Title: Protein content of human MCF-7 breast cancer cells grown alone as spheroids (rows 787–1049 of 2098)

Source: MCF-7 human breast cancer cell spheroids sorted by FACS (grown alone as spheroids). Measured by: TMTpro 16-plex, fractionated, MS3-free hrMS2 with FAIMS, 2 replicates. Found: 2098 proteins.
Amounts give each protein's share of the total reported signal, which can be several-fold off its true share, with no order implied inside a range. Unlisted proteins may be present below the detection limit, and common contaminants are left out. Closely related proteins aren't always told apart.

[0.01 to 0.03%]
ACAD9; ACAT2; ACP1; AKAP9; ALAD; ALDH1B1; ALDH9A1; ALDOC; AP1M1; AP2M1; AP3B1; APEH; ARCN1; ARF5; ARFGAP2; ARHGAP1; ARL1; ARL2; ARPC1A; ARPC5; ARPC5L; ARPP19; ARRB1; ATP1A1; ATP5F1C; ATP5PO; ATXN2L; BCAT2.
CAPG; CAPRIN1; CARM1; CAT; CAVIN1; CBFB; CBS; CCAR2; CCDC22; CCDC6; CD44; CDC42; CDK5RAP3; CELF1; CHCHD2; CHD4; CHORDC1; COPZ1; CORO1C; COTL1; COX6B1; CRIP2; CRYZ; CST3; CSTF2T; CTBP2; CTSC; CZIB.
DARS2; DAZAP1; DCPS; DCTPP1; DDX19A; DENR; DNM1L; DNPH1; DRG2; DTYMK; DYNLL2; DYNLT3; ECI1; EIF2A; EIF3D; EIF3E; EIF3F; EIF3L; EIF4E; EIF6; ERH; EXOC7; FAHD1; FAM136A; FBL; FEN1; FIS1; FKBP2.
FSCN1; FXR1; GCLC; GMDS; GMFB; GNAI2; GOLGA4; GORASP2; GOT1; GRHPR; GSS; H1-3; H2BC20P; HADH; HDAC1; HDGFL2; HGS; HIBADH; HINT2; HMGB3; HPCAL1; HSD17B10; IDE; IPO4; IPO5; IPO7; ITGA6; ITGB4.
ITPA; JPT1; JUP; KDM1A; KLC1; KPNA2; KPNA3; LAMP1; LASP1; LRRFIP1; LSM7; LUC7L2; MACF1; MCM3; MESD; MIF; MPST; MRPS27; MTREX; MYDGF; MYG1; MYO1C; NASP; NAXE; NCBP1; NCBP2; NDUFAB1; NDUFS1.
NDUFV2; NIF3L1; NIPSNAP3A; NMT1; NUBP2; NUCB1; NUDCD1; NUP155; NUP88; OGFR; OSTF1; PACSIN2; PAFAH1B2; PAFAH1B3; PDHA1; PELP1; PEPD; PGAM4; PGM1; PHB1; PLOD3; PLS3; PML; PMM2; PPP3CA; PPP4R3A; PPP6C; PRKAG1.
PRKAR2A; PRMT5; PRMT8; PSMA2; PSMC5; PSMD14; PSMD3; PSMD7; PSMD9; PTPN11; RAB10; RAB2B; RAB7A; RABGAP1; RANGAP1; RAP1BL; RBBP7; RBM12; RBM25; RBM39; RCN2; RMDN1; RPA1; RPA3; RPL13A; RPL23A; RPL30; RPL35A.
RPL36; RPL39P5; RPS15; RPS15A; RPS21; RPS23; RPS25; RPS28; RRM1; RTRAF; S100A16; SAFB; SAP18; SART3; SCRN1; SDF4; SDHA; SEC23B; SEC24C; SEPTIN8; SH3GL1; SHTN1; SKIC8; SMARCA5; SMS; SNRPA; SNRPGP15; SNX5.
SPRYD4; SPTBN4; SRSF2; STAU1; SUCLG1; SUMO3; SUPT6H; TFRC; THOP1; TIAL1; TIMM9; TJP1; TK1; TMOD3; TOP1; TRNT1; TSSK4; TUBA4A; TXNDC12; TXNRD1; UBA6; UBE2D2; UBE2K; UBE2O; UBFD1; UBQLN1; UBQLN2; UFM1.
UGGT1; UQCRFS1P1; USP9X; VAT1; VPS4B; WARS1; WDR12; XPO5; XRN2; YLPM1; ZYX.